At5g44440 – Berberine bridge enzyme-like 28 in Arabidopsis thaliana

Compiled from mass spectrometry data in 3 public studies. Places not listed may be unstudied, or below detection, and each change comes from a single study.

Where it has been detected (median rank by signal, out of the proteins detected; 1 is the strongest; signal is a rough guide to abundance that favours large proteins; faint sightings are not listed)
  seedling [#3000 of 4900 (3 studies, 2600 to 3100)]

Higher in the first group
  lon1-1 mutant vs wild type Col-0 [8-day-old dark-grown seedlings of Arabidopsis thaliana]: 2.3-fold (n=3)

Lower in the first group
  8 h white light vs 0 h (etiolated) [whole seedlings of Arabidopsis thaliana Col-0 grown 3 days in the dark]: 5.7-fold (n=3)
  12 h white light vs 0 h (etiolated) [whole seedlings of Arabidopsis thaliana Col-0 grown 3 days in the dark]: 6-fold (n=3)
  24 h white light vs 0 h (etiolated) [whole seedlings of Arabidopsis thaliana Col-0 grown 3 days in the dark]: 16-fold (n=3)
  48 h white light vs 0 h (etiolated) [whole seedlings of Arabidopsis thaliana Col-0 grown 3 days in the dark]: 11-fold (n=3); this study has 2 more such comparisons